Metabolic enzyme changes after c-Myc transformation of immortalized human TIG-3 fibroblasts

TIG-3 human fibroblasts immortalized with hTERT and the SV40 large and small T antigens (TS cells) were compared with a derivative transformed by overexpression of c-Myc. Myc is a transcription factor that drives growth programmes, including ribosome biogenesis, nucleotide synthesis and glycolysis. A targeted panel of metabolic enzymes was quantified by MRM against heavy-labelled recombinant protein standards.

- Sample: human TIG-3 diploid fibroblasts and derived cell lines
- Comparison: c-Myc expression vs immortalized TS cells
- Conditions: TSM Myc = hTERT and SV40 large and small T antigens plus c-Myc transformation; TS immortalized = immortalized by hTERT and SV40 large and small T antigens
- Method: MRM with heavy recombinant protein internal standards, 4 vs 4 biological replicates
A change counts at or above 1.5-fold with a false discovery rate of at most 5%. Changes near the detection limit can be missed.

Of 17 proteins compared, 1 was higher and 2 lower in “TSM Myc” than in “TS immortalized”.

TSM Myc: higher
- PPA1 – Inorganic pyrophosphatase [2.1×, 4/4 agree, q=0.0001]

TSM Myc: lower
- FADS2 – Acyl-CoA 6-desaturase [3.1×, 4/4 agree, q=7e-06]
- BLVRB – Flavin reductase (NADPH) [2.6×, 4/4 agree, q=1e-05]

Inorganic pyrophosphatase PPA1 goes up. The fatty acid desaturase FADS2 and the NADPH-dependent flavin reductase BLVRB go down. These shifts are largely specific to Myc, since the Ras-transformed line derived from the same immortalized cells shows only a small part of them.